Title: Pseudomonas putida Uncharacterized protein (PP_1662)

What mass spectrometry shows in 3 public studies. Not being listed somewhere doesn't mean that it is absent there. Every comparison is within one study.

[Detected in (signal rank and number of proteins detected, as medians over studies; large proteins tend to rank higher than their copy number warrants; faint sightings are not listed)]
cultured cells  rank 1800 of 2700 (2 studies, 1200 to 2500)

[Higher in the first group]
24 h vs 8 h in deepwell plates [Pseudomonas putida KT2440 engineered strain 2595]: quantified only in deepwell 24 h (n=3)
48 h vs 8 h in deepwell plates [Pseudomonas putida KT2440 engineered strain 2595]: quantified only in deepwell 48 h (n=3)
48 h vs 8 h in tubes [Pseudomonas putida KT2440 engineered strain 2595]: quantified only in tube 48 h (n=3)

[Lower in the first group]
CRISPRi of PP_0813, PP_0814 vs control strain [Pseudomonas putida KT2440 isoprenol-producing CRISPRi strains]: 9.7-fold (n=3)
0.5 uM PQQ vs DMSO, start-phase culture [Pseudomonas putida KT2440 cells]: 2.6-fold (n=4)
50 uM PQQ vs DMSO, start-phase culture [Pseudomonas putida KT2440 cells]: quantified only in DMSO start (n=4)